Title: Amino acid transporter heavy chain SLC3A2 (SLC3A2) in Macaca mulatta

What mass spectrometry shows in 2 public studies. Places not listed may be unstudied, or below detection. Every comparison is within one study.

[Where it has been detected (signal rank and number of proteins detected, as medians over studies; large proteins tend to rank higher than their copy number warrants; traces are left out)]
  seminal plasma  no. 280 of 1600 (1 study)
  entorhinal cortex  no. 310 of 1300 (1 study)
  primary visual cortex  no. 340 of 1200 (1 study)
  dorsolateral prefrontal cortex  no. 360 of 1100 (1 study)